== Arabidopsis thaliana MIP2 (MAG2-interacting protein 2) [Q9FIN7] ==

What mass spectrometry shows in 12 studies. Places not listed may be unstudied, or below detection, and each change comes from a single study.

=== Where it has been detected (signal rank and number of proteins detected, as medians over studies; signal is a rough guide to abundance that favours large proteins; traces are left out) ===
• seed  rank 1300 of 7800 (1 study)
• root  rank 3200 of 7100 (4 studies, 2300 to 3900)
• seedling  rank 3600 of 5500 (2 studies, 3400 to 3700)
• shoot  rank 4200 of 6100 (2 studies)
• whole plant  rank 5100 of 8400 (2 studies, 4400 to 5800)

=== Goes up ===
• Arabidopsis thaliana plants; carbon starvation vs control with carbon, in atg5 knockout: 1.7x (n=4)
• Arabidopsis thaliana plants; nitrogen starvation vs control with nitrogen, in atg7 knockout: 2.1x (n=4)

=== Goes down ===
• seeds of Arabidopsis thaliana accession Cvi-0; imbibed (48 h) vs after-ripened seeds, monosomal fraction: 2.5x (n=3)

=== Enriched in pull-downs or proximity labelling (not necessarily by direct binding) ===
• streptavidin pull-downs from roots of Arabidopsis thaliana seedlings fed biotin; CASP1-TurboID vs plasma membrane TurboID (SYP122): 37x (n=3)
• streptavidin pull-downs of biotinylated proteins from 4-day-old Arabidopsis thaliana seedlings; PNET1-TurboID pull-down vs wild type: quantified only in PNET1-TurboID (n=2)